Proteome of in vitro matured bovine oocytes (Bos taurus), control maturation without phthalate [1-418 of 837]

Cumulus–oocyte complexes were aspirated from small antral follicles of slaughterhouse cow ovaries and matured in vitro for 22 hours. This is the untreated control group from a study of mono(2-ethylhexyl) phthalate (MEHP), the main breakdown product of the plasticizer DEHP, which is found at low levels in human follicular fluid. A pool of mature oocytes was lysed, digested with trypsin and analysed by label-free mass spectrometry.

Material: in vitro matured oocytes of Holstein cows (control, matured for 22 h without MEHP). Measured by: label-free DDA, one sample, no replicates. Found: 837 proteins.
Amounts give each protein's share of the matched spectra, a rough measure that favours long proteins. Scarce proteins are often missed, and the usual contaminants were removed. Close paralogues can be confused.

  MVP – Major vault protein: 3.3%
  PADI6 – Uncharacterized protein: 1.5%
  ZP2 – Zona pellucida sperm-binding protein 2: 1.4%
  HSP90AA1 – Heat shock protein HSP 90-alpha: 1.3%
  GSTM3 – Uncharacterized protein: 1%
  HSPA5 – Endoplasmic reticulum chaperone BiP: 0.95%
  NLRP5 – NACHT, LRR and PYD domains-containing protein 5: 0.92%
  DYNC1H1 – Uncharacterized protein: 0.88%
  NLRP8 – Uncharacterized protein: 0.74%
  ACTG1 – Actin, cytoplasmic 2: 0.73%
  HSPA8 – Heat shock cognate 71 kDa protein: 0.7%
  PDIA3 – Protein disulfide-isomerase: 0.69%
  CLTC – Clathrin heavy chain 1: 0.61%
  HSPA1B – Heat shock 70 kDa protein 1B: 0.56%
  GAPDH – Glyceraldehyde-3-phosphate dehydrogenase: 0.55%
  AKR1B1 – Aldo-keto reductase family 1 member B1: 0.55%
  ZP3 – Uncharacterized protein: 0.54%
  P4HB – Protein disulfide-isomerase: 0.53%
  HSP90B1 – Endoplasmin: 0.52%
  OPA1 – Uncharacterized protein: 0.5%
  MTHFD1 – MTHFD1 protein: 0.49%
  NLRP7 – Uncharacterized protein: 0.47%
  HSPD1 – 60 kDa heat shock protein, mitochondrial: 0.45%
  PRDX1 – Peroxiredoxin-1: 0.43%
  TLL2 – Metalloendopeptidase: 0.42%
  NSF – Uncharacterized protein: 0.41%
  NLRP14 – Uncharacterized protein: 0.41%
  CLU – Clusterin: 0.41%
  ZP4 – Zona pellucida sperm-binding protein 4: 0.39%
  MFGE8 – Lactadherin: 0.39%
  UCHL1 – Ubiquitin carboxyl-terminal hydrolase isozyme L1: 0.38%
  PRDX2 – Peroxiredoxin-2: 0.38%
  HSPA9 – Stress-70 protein, mitochondrial: 0.38%
  MYH10 – Myosin-10: 0.37%
  CALR – CALR protein: 0.37%
  CKMT1 – Creatine kinase U-type, mitochondrial: 0.37%
  SUGT1 – Protein SGT1 homolog: 0.37%
  CAND1 – Cullin-associated NEDD8-dissociated protein 1: 0.36%
  ATP5F1A – ATP synthase F(1) complex subunit alpha, mitochondrial: 0.36%
  THOP1 – Thimet oligopeptidase: 0.35%
  PEBP1 – Phosphatidylethanolamine-binding protein 1: 0.35%
  ASTL – Metalloendopeptidase: 0.35%
  TUBB2A – Uncharacterized protein: 0.35%
  ATP5F1B – ATP synthase F(1) complex catalytic subunit beta, mitochondrial: 0.35%
  UHRF2 – Uncharacterized protein: 0.35%
  DYNLL1 – Dynein light chain 1, cytoplasmic: 0.33%
  PLAA – PLAA protein: 0.33%
  PDIA4 – Protein disulfide-isomerase A4: 0.33%
  UBA1 – Ubiquitin-like modifier-activating enzyme 1: 0.32%
  EZR – Ezrin: 0.31%
  VCP – Transitional endoplasmic reticulum ATPase: 0.31%
  PKM2 – Pyruvate kinase: 0.31%
  AHCY – Adenosylhomocysteinase: 0.31%
  EEF1G – Elongation factor 1-gamma: 0.3%
  LOC100141266 – Tubulin alpha chain: 0.3%
  FAM62A – Family with sequence similarity 62 (C2 domain containing), member A: 0.29%
  HSPA4 – Uncharacterized protein: 0.29%
  PARK7 – Parkinson disease protein 7 homolog: 0.29%
  ALDH1A1 – Aldehyde dehydrogenase 1A1: 0.26%
  NLRP9 – NACHT, LRR and PYD domains-containing protein 9: 0.26%
  LIG1 – DNA ligase: 0.26%
  STIP1 – Stress-induced-phosphoprotein 1: 0.26%
  YWHAZ – 14-3-3 protein zeta/delta: 0.25%
  BPGM – Bisphosphoglycerate mutase: 0.25%
  NLRP13 – Uncharacterized protein: 0.25%
  EEF1A1 – Elongation factor 1-alpha 1: 0.25%
  TLE6 – Uncharacterized protein: 0.25%
  HSPH1 – Heat shock protein 105 kDa: 0.25%
  IMMT – Uncharacterized protein: 0.25%
  CCT8 – T-complex protein 1 subunit theta: 0.25%
  GDI2 – Rab GDP dissociation inhibitor beta: 0.24%
  TUFM – Elongation factor Tu, mitochondrial: 0.24%
  DSTN – Destrin: 0.24%
  MDH2 – Malate dehydrogenase, mitochondrial: 0.23%
  ACTN4 – Alpha-actinin-4: 0.23%
  ACAA2 – 3-ketoacyl-CoA thiolase, mitochondrial: 0.23%
  NADK2 – NAD kinase 2, mitochondrial: 0.23%
  FKBP4 – Peptidyl-prolyl cis-trans isomerase FKBP4: 0.23%
  GPI – Glucose-6-phosphate isomerase: 0.23%
  WDR1 – WD repeat-containing protein 1: 0.23%
  ACO2 – Aconitate hydratase, mitochondrial: 0.23%
  GSR – Uncharacterized protein: 0.22%
  GUSB – Beta-glucuronidase: 0.22%
  CKAP5 – Uncharacterized protein: 0.22%
  GANAB – Uncharacterized protein: 0.22%
  YBX2 – Uncharacterized protein: 0.22%
  PPIA – Peptidyl-prolyl cis-trans isomerase A: 0.22%
  DLST – Dihydrolipoyllysine-residue succinyltransferase component of 2-oxoglutarate dehydrogenase complex, mitochondrial: 0.22%
  INPP1 – Inositol polyphosphate 1-phosphatase: 0.22%
  DLD – Dihydrolipoyl dehydrogenase, mitochondrial: 0.22%
  HYOU1 – Uncharacterized protein: 0.22%
  CCT5 – Uncharacterized protein: 0.22%
  PGD – 6-phosphogluconate dehydrogenase, decarboxylating: 0.22%
  NASP – Nuclear autoantigenic sperm protein: 0.21%
  TRAP1 – Heat shock protein 75 kDa, mitochondrial: 0.21%
  IDH1 – Isocitrate dehydrogenase [NADP] cytoplasmic: 0.21%
  DDX6 – Uncharacterized protein: 0.21%
  ALDOC – Fructose-bisphosphate aldolase: 0.21%
  PTGFRN – Uncharacterized protein: 0.21%
  USP9Y: 0.21%
  PABPC1L – Polyadenylate-binding protein: 0.21%
  HSPA2 – Heat shock-related 70 kDa protein 2: 0.21%
  LOC100301026 – Uncharacterized protein: 0.21%
  FABP3 – Fatty acid-binding protein, heart: 0.2%
  ENO1 – Alpha-enolase: 0.2%
  EEF2 – Elongation factor 2: 0.2%
  IPO5 – Uncharacterized protein: 0.19%
  G3N0Q3 – Uncharacterized protein: 0.19%
  NME2 – Nucleoside diphosphate kinase B: 0.19%
  ACTN1 – Alpha-actinin-1: 0.19%
  OGDH – 2-oxoglutarate dehydrogenase complex component E1: 0.19%
  HADHA – HADHA protein: 0.19%
  IGF2BP3 – Uncharacterized protein: 0.19%
  GCLC – Glutamate-cysteine ligase catalytic subunit: 0.18%
  SLC25A5 – ADP/ATP translocase 2: 0.18%
  CUL3 – Uncharacterized protein: 0.18%
  PDIA6 – PDIA6 protein: 0.18%
  FABP5 – Fatty acid-binding protein 5: 0.18%
  TCP1 – T-complex protein 1 subunit alpha: 0.18%
  MYO5B – Uncharacterized protein: 0.18%
  CDK5 – Cyclin-dependent kinase 5: 0.18%
  LDHA – L-lactate dehydrogenase A chain: 0.18%
  CCNI2 – Uncharacterized protein: 0.18%
  HADHB – Trifunctional enzyme subunit beta, mitochondrial: 0.18%
  MSN – Moesin: 0.18%
  TDRKH – Uncharacterized protein: 0.18%
  ACAT1 – Acetyl-CoA acetyltransferase, mitochondrial: 0.18%
  TBCD – Tubulin-specific chaperone D: 0.18%
  BCAP31 – B-cell receptor-associated protein 31: 0.17%
  UGP2 – UTP--glucose-1-phosphate uridylyltransferase: 0.17%
  AKR1A1 – Aldo-keto reductase family 1 member A1: 0.17%
  HSP90AB1 – Heat shock protein HSP 90-beta: 0.17%
  G3MXP4 – Uncharacterized protein: 0.17%
  ME1 – Malic enzyme: 0.17%
  TACC3 – TACC3 protein: 0.17%
  ATP1A1 – Sodium/potassium-transporting ATPase subunit alpha-1: 0.17%
  HSPB1 – Heat shock protein beta-1: 0.17%
  EIF4A1 – Eukaryotic initiation factor 4A-I: 0.17%
  CARS2 – Cysteine--tRNA ligase, mitochondrial: 0.17%
  YWHAE – 14-3-3 protein epsilon: 0.16%
  PRKCSH – Glucosidase 2 subunit beta: 0.16%
  PRDX6 – Peroxiredoxin-6: 0.16%
  EEF1D – Elongation factor 1-delta: 0.16%
  COCH – Cochlin: 0.16%
  CFL1 – Cofilin-1: 0.16%
  MYH9 – Uncharacterized protein: 0.16%
  ACCSL – Uncharacterized protein: 0.16%
  IARS2 – Uncharacterized protein: 0.16%
  VIM – Vimentin: 0.16%
  PGAM1 – Phosphoglycerate mutase 1: 0.16%
  ITPR1 – Inositol 1,4,5-trisphosphate receptor type 1: 0.16%
  RPN1 – Dolichyl-diphosphooligosaccharide--protein glycosyltransferase subunit 1: 0.16%
  ALDH7A1 – Alpha-aminoadipic semialdehyde dehydrogenase: 0.16%
  UCHL3 – Ubiquitin carboxyl-terminal hydrolase isozyme L3: 0.16%
  ALDH2 – Aldehyde dehydrogenase, mitochondrial: 0.16%
  RARS1 – Arginine--tRNA ligase, cytoplasmic: 0.16%
  EPB41L2 – Uncharacterized protein: 0.15%
  CCT2 – T-complex protein 1 subunit beta: 0.15%
  LOC100848540 – Ferritin: 0.15%
  USP5 – Uncharacterized protein: 0.14%
  KHDC3L – Uncharacterized protein: 0.14%
  ADSL – Adenylosuccinate lyase: 0.14%
  HADH – Uncharacterized protein: 0.14%
  FDPS – Farnesyl pyrophosphate synthase: 0.14%
  ATIC – Bifunctional purine biosynthesis protein ATIC: 0.14%
  GALK1 – Galactokinase: 0.14%
  HSPA4L – Uncharacterized protein: 0.14%
  PDCD6IP – Uncharacterized protein: 0.14%
  G6PD – Glucose-6-phosphate 1-dehydrogenase: 0.14%
  DDB1 – DNA damage-binding protein 1: 0.13%
  ATP6V1A – V-type proton ATPase catalytic subunit A: 0.13%
  ESD – S-formylglutathione hydrolase: 0.13%
  GYG1 – Uncharacterized protein: 0.13%
  CHCHD3 – MICOS complex subunit MIC19: 0.13%
  EPRS – Bifunctional glutamate/proline--tRNA ligase: 0.13%
  ASNS – Asparagine synthetase [glutamine-hydrolyzing]: 0.13%
  CAP1 – Adenylyl cyclase-associated protein 1: 0.13%
  AURKA – Aurora kinase A: 0.13%
  SMS – Spermine synthase: 0.12%
  PHB2 – Prohibitin-2: 0.12%
  canx – Canx protein: 0.12%
  CTSB – Cathepsin B: 0.12%
  PRDX4 – Peroxiredoxin-4: 0.12%
  IDH3A – Isocitrate dehydrogenase: 0.12%
  HAPLN3 – Uncharacterized protein: 0.12%
  CSE1L – Exportin-2: 0.12%
  NPEPPS – Uncharacterized protein: 0.12%
  PGK1 – Phosphoglycerate kinase 1: 0.12%
  MYO6 – Unconventional myosin-VI: 0.12%
  TLN2 – Uncharacterized protein: 0.12%
  ACTR3 – Actin-related protein 3: 0.12%
  KPNB1 – Uncharacterized protein: 0.12%
  SELENBP1 – Methanethiol oxidase: 0.12%
  RAN – GTP-binding nuclear protein Ran: 0.12%
  GRHPR – Uncharacterized protein: 0.12%
  PPA1 – Inorganic pyrophosphatase: 0.12%
  JUP – Junction plakoglobin: 0.11%
  LOC508073 – MAGE domain-containing protein: 0.11%
  GCAT – 2-amino-3-ketobutyrate coenzyme A ligase, mitochondrial: 0.11%
  UBA6 – Uncharacterized protein: 0.11%
  RAB1A – RAB1A, member RAS oncogene family: 0.11%
  NPNT – Uncharacterized protein: 0.11%
  GLRX – Glutaredoxin-1: 0.11%
  VDAC3 – Non-selective voltage-gated ion channel VDAC3: 0.11%
  ETFA – Electron transfer flavoprotein subunit alpha, mitochondrial: 0.11%
  EMID1 – Uncharacterized protein: 0.11%
  ACAD9 – Uncharacterized protein: 0.11%
  OOEP – Oocyte-expressed protein homolog: 0.11%
  GARS – GARS protein: 0.11%
  CCT7 – T-complex protein 1 subunit eta: 0.11%
  COPA – Coatomer subunit alpha: 0.11%
  PDHA1 – Pyruvate dehydrogenase E1 component subunit alpha, somatic form, mitochondrial: 0.11%
  CLIC4 – Chloride intracellular channel protein 4: 0.11%
  ASRGL1 – Isoaspartyl peptidase/L-asparaginase: 0.11%
  FLNA – Uncharacterized protein: 0.11%
  PGM3 – Uncharacterized protein: 0.11%
  DNAJA1 – DnaJ homolog subfamily A member 1: 0.11%
  COPB1 – Coatomer subunit beta: 0.11%
  DNM1L – Dynamin-1-like protein: 0.11%
  TPM1 – Tropomyosin alpha-1 chain: 0.11%
  STUB1 – Uncharacterized protein: 0.1%
  EIF5A – Eukaryotic translation initiation factor 5A-1: 0.1%
  TPT1 – Translationally-controlled tumor protein: 0.1%
  HSPE1 – 10 kDa heat shock protein, mitochondrial: 0.1%
  PLS1 – Plastin-1: 0.1%
  CROT – Peroxisomal carnitine O-octanoyltransferase: 0.1%
  FASN – Fatty acid synthase: 0.1%
  DNAJC13 – Uncharacterized protein: 0.1%
  PCMT1 – Protein-L-isoaspartate(D-aspartate) O-methyltransferase: 0.1%
  p97bcnt2 – Bucentaur-2: 0.1%
  ANXA2 – Annexin A2: 0.1%
  PPIB – Peptidyl-prolyl cis-trans isomerase B: 0.1%
  CALU – Calumenin: 0.1%
  AP2B1 – AP-2 complex subunit beta: 0.1%
  COPB2 – Coatomer subunit beta': 0.1%
  LDHB – L-lactate dehydrogenase B chain: 0.1%
  TPI1 – Triosephosphate isomerase: 0.1%
  ETFDH – Electron transfer flavoprotein-ubiquinone oxidoreductase, mitochondrial: 0.1%
  CCT3 – T-complex protein 1 subunit gamma: 0.1%
  PPP2R1A – Alpha isoform of regulatory subunit A, protein phosphatase 2: 0.1%
  RNF114 – E3 ubiquitin-protein ligase RNF114: 0.1%
  TARS1 – Threonine--tRNA ligase 1, cytoplasmic: 0.1%
  TBCE – Tubulin-specific chaperone E: 0.1%
  AFG3L2 – Mitochondrial inner membrane m-AAA protease component AFG3L2: 0.1%
  TSFM – Elongation factor Ts, mitochondrial: 0.1%
  UQCRC2 – Cytochrome b-c1 complex subunit 2, mitochondrial: 0.1%
  VAPB – Vesicle-associated membrane protein-associated protein B: 0.092%
  YWHAQ – 14-3-3 protein theta: 0.092%
  SHOC2 – Leucine-rich repeat protein SHOC-2: 0.092%
  RPS3A – Small ribosomal subunit protein eS1: 0.092%
  KPNA7 – Importin subunit alpha-8: 0.092%
  RALB – RALB protein: 0.092%
  LGALS1 – Galectin-1: 0.092%
  ATP6V1B2 – V-type proton ATPase subunit B, brain isoform: 0.092%
  TPD52L2 – Uncharacterized protein: 0.092%
  ACAT2 – Acetyl-Coenzyme A acetyltransferase 2: 0.092%
  TALDO1 – Transaldolase: 0.092%
  CAPZB – F-actin-capping protein subunit beta: 0.092%
  CISD1 – CDGSH iron-sulfur domain-containing protein 1: 0.092%
  SEC22B – Uncharacterized protein: 0.092%
  RNH1 – Uncharacterized protein: 0.092%
  GDI1 – Rab GDP dissociation inhibitor alpha: 0.092%
  ANXA5 – Annexin A5: 0.092%
  ACADSB – Short/branched chain specific acyl-CoA dehydrogenase, mitochondrial: 0.092%
  PIWIL3 – Piwi-like protein: 0.092%
  LANCL1 – Glutathione S-transferase LANCL1: 0.092%
  ACTR2 – Actin-related protein 2: 0.092%
  CCT6A – T-complex protein 1 subunit zeta: 0.092%
  KIF23 – Kinesin-like protein: 0.092%
  MAP1B – Uncharacterized protein: 0.092%
  ABCB1 – Uncharacterized protein: 0.092%
  PRDX3 – Thioredoxin-dependent peroxide reductase, mitochondrial: 0.092%
  FH – Fumarate hydratase: 0.092%
  HIBADH – 3-hydroxyisobutyrate dehydrogenase, mitochondrial: 0.092%
  YWHAG – 14-3-3 protein gamma: 0.092%
  RAB2A – RAB2A, member RAS oncogene family: 0.092%
  GNS – N-acetylglucosamine-6-sulfatase: 0.082%
  PAIP1 – PAIP1 protein: 0.082%
  CDC37 – Hsp90 co-chaperone Cdc37: 0.082%
  SERPINE2 – Uncharacterized protein: 0.082%
  RPS27A – Ubiquitin-ribosomal protein eS31 fusion protein: 0.082%
  PPP2CA – Serine/threonine-protein phosphatase 2A catalytic subunit alpha isoform: 0.082%
  ERP29 – Endoplasmic reticulum resident protein 29: 0.082%
  MAPRE1 – Microtubule-associated protein RP/EB family member 1: 0.082%
  QDPR – Dihydropteridine reductase: 0.082%
  HN1L – Jupiter microtubule associated homolog 2: 0.082%
  EIF1AX – Eukaryotic translation initiation factor 1A, X-linked: 0.082%
  HSD17B10 – 3-hydroxyacyl-CoA dehydrogenase type-2: 0.082%
  IDH3B – Isocitrate dehydrogenase [NAD] subunit beta, mitochondrial: 0.082%
  PDK3 – PDK3 protein: 0.082%
  PPP5C – Serine/threonine-protein phosphatase: 0.082%
  GDF3 – Uncharacterized protein: 0.082%
  ACAA1 – Acetyl-Coenzyme A acyltransferase 1: 0.082%
  SERPINB6 – Serpin B6: 0.082%
  PGM2L1 – PGM2L1 protein: 0.082%
  WEE2 – Wee1-like protein kinase: 0.082%
  NCL – Uncharacterized protein: 0.082%
  MLEC – MLEC protein: 0.082%
  PHB1 – Prohibitin 1: 0.082%
  SHMT2 – Serine hydroxymethyltransferase, mitochondrial: 0.082%
  SIL1 – Nucleotide exchange factor SIL1: 0.082%
  RHOA – Transforming protein RhoA: 0.082%
  CHGA – Chromogranin-A: 0.082%
  P02081 – Hemoglobin fetal subunit beta: 0.082%
  DDX3X – Uncharacterized protein: 0.082%
  PATL2 – Uncharacterized protein: 0.082%
  DCTN1 – Uncharacterized protein: 0.082%
  MTMR3 – Uncharacterized protein: 0.082%
  UBR4 – Uncharacterized protein: 0.082%
  CTH – CTH protein: 0.082%
  ALDOA – Fructose-bisphosphate aldolase: 0.082%
  SCFD1 – Uncharacterized protein: 0.082%
  ADH5 – Alcohol dehydrogenase class-3: 0.082%
  ERLIN2 – Erlin-2: 0.082%
  ETFB – Electron transfer flavoprotein subunit beta: 0.082%
  SLC25A24 – Mitochondrial adenyl nucleotide antiporter SLC25A24: 0.082%
  GLUD1 – Glutamate dehydrogenase 1, mitochondrial: 0.082%
  PSMD2 – 26S proteasome non-ATPase regulatory subunit 2: 0.082%
  ACADVL – Very long-chain specific acyl-CoA dehydrogenase, mitochondrial: 0.082%
  ALDH9A1 – 4-trimethylaminobutyraldehyde dehydrogenase: 0.082%
  MICAL1 – [F-actin]-monooxygenase MICAL1: 0.071%
  SLC25A15 – Solute carrier family 25 (Mitochondrial carrier: 0.071%
  BMP15 – Bone morphogenetic protein 15: 0.071%
  RPL6 – Large ribosomal subunit protein eL6: 0.071%
  BLMH – Uncharacterized protein: 0.071%
  LOC515570 – Uncharacterized protein: 0.071%
  CCT4 – T-complex protein 1 subunit delta: 0.071%
  ARPC1B – Actin-related protein 2/3 complex subunit 1B: 0.071%
  PAICS – Phosphoribosylaminoimidazole carboxylase, phosphoribosylaminoimidazole succinocarboxamide synthetase: 0.071%
  PDCD5 – Programmed cell death protein 5: 0.071%
  OTUB1 – OTU domain, ubiquitin aldehyde binding 1: 0.071%
  AK4 – Adenylate kinase 4, mitochondrial: 0.071%
  PGLS – 6-phosphogluconolactonase: 0.071%
  RBBP7 – Histone-binding protein RBBP7: 0.071%
  ARPC2 – Actin-related protein 2/3 complex subunit 2: 0.071%
  KGD4 – Alpha-ketoglutarate dehydrogenase component 4: 0.071%
  HINT1 – Adenosine 5'-monophosphoramidase HINT1: 0.071%
  MYL6 – Myosin light polypeptide 6: 0.071%
  SUCLG2 – Succinate--CoA ligase [GDP-forming] subunit beta, mitochondrial: 0.071%
  CALM – Calmodulin: 0.071%
  TMSB10 – Thymosin beta-10: 0.071%
  DYNLL2 – Dynein light chain 2, cytoplasmic: 0.071%
  NSFL1C – NSFL1 cofactor p47: 0.071%
  GPX4 – Phospholipid hydroperoxide glutathione peroxidase: 0.071%
  PHPT1 – 14 kDa phosphohistidine phosphatase: 0.071%
  DYNC1LI1 – Dynein, cytoplasmic 1, light intermediate chain 1: 0.071%
  DLAT – Dihydrolipoyllysine-residue acetyltransferase component of pyruvate dehydrogenase complex: 0.071%
  ACADS – Short-chain-specific acyl-CoA dehydrogenase, mitochondrial: 0.071%
  UGGT2 – Uncharacterized protein: 0.071%
  PGS1 – CDP-diacylglycerol--glycerol-3-phosphate 3-phosphatidyltransferase, mitochondrial: 0.071%
  FLNB – Uncharacterized protein: 0.071%
  DSP – Uncharacterized protein: 0.071%
  GLOD4 – Uncharacterized protein: 0.071%
  TIMM44 – Mitochondrial import inner membrane translocase subunit TIM44: 0.071%
  RUVBL1 – DNA helicase: 0.071%
  IARS – IARS protein: 0.071%
  LMAN2 – LMAN2 protein: 0.071%
  PCBP1 – Poly(rC)-binding protein 1: 0.071%
  MDH1 – Malate dehydrogenase, cytoplasmic: 0.071%
  PTPA – Serine/threonine-protein phosphatase 2A activator: 0.071%
  ZAR1L – ZAR1-like protein: 0.071%
  AP2A2 – AP-2 complex subunit alpha-2: 0.071%
  NAPA – Alpha-soluble NSF attachment protein: 0.071%
  AK3 – GTP:AMP phosphotransferase AK3, mitochondrial: 0.071%
  CRYZ – Zeta-crystallin: 0.071%
  ME2 – Malic enzyme: 0.071%
  SLC25A10 – Uncharacterized protein: 0.071%
  HTATIP2 – HIV-1 Tat interactive protein 2, 30kDa: 0.071%
  APOE – Apolipoprotein E: 0.071%
  UHRF1 – E3 ubiquitin-protein ligase UHRF1: 0.071%
  SEPTIN11 – Septin-11: 0.071%
  ATP5F1C – ATP synthase F(1) complex subunit gamma, mitochondrial: 0.071%
  YWHAB – 14-3-3 protein beta/alpha: 0.071%
  BASP1 – Brain acid soluble protein 1: 0.071%
  P62803 – Histone H4: 0.071%
  RAD23B – UV excision repair protein RAD23 homolog B: 0.071%
  DNAJA3 – DnaJ (Hsp40) homolog, subfamily A, member 3: 0.061%
  RPS12 – Small ribosomal subunit protein eS12: 0.061%
  CACYBP – Calcyclin-binding protein: 0.061%
  PDIA5 – Protein disulfide-isomerase A5: 0.061%
  KRT19 – Keratin, type I cytoskeletal 19: 0.061%
  SDF2L1 – Stromal cell-derived factor 2-like protein 1: 0.061%
  VDAC2 – Non-selective voltage-gated ion channel VDAC2: 0.061%
  MAP2K2 – MAP2K2 protein: 0.061%
  IGLL1 – Uncharacterized protein: 0.061%
  ECHS1 – Enoyl-CoA hydratase, mitochondrial: 0.061%
  PPIH – Peptidyl-prolyl cis-trans isomerase H: 0.061%
  EIF4E1B – Uncharacterized protein: 0.061%
  ACTA1 – Actin, alpha skeletal muscle: 0.061%
  COX6B1 – Cytochrome c oxidase subunit 6B1: 0.061%
  ATP5IF1 – ATPase inhibitor, mitochondrial: 0.061%
  ACSL5 – Acyl-CoA synthetase long-chain family member 5: 0.061%
  ARHGDIA – Rho GDP-dissociation inhibitor 1: 0.061%
  HSD11B2 – Corticosteroid 11-beta-dehydrogenase isozyme 2: 0.061%
  GFPT1 – Uncharacterized protein: 0.061%
  MYDGF – Myeloid-derived growth factor: 0.061%
  PNLDC1 – Uncharacterized protein: 0.061%
  CAD – Uncharacterized protein: 0.061%
  GHDC – Uncharacterized protein: 0.061%
  VARS – Valine--tRNA ligase: 0.061%
  GLO1 – Lactoylglutathione lyase: 0.061%
  GSTP1 – Glutathione S-transferase P: 0.061%
  PAFAH1B3 – Platelet-activating factor acetylhydrolase IB subunit alpha1: 0.061%
  DYNC1I2 – Cytoplasmic dynein 1 intermediate chain 2: 0.061%
  ATP5PD – ATP synthase peripheral stalk subunit d, mitochondrial: 0.061%
  AIFM1 – Uncharacterized protein: 0.061%
  GOT2 – Aspartate aminotransferase, mitochondrial: 0.061%
  ACP1 – ACP1 protein: 0.061%
  NAXE – NAD(P)H-hydrate epimerase: 0.061%
  REXO2 – Oligoribonuclease, mitochondrial: 0.061%
  RTCB – RNA-splicing ligase RtcB homolog: 0.061%
  STRAP – Serine-threonine kinase receptor-associated protein: 0.061%
  PCNA – Proliferating cell nuclear antigen: 0.061%
  SIRT5 – NAD-dependent protein deacylase sirtuin-5, mitochondrial: 0.061%
  CTNNA1 – Catenin alpha-1: 0.061%
  RPL7A – Large ribosomal subunit protein eL8: 0.061%
  DNAJC3 – DnaJ homolog subfamily C member 3: 0.061%
  GNPDA2 – Glucosamine-6-phosphate deaminase 2: 0.061%

Many of the most abundant proteins are characteristic of the oocyte. They include the zona pellucida glycoproteins ZP2, ZP3 and ZP4, the subcortical maternal complex components PADI6 and NLRP5 with several related NLRP proteins, and ovastacin (ASTL), the protease that cleaves ZP2 after fertilization. Major vault protein ranks first, and chaperones such as HSP90 and BiP are also prominent.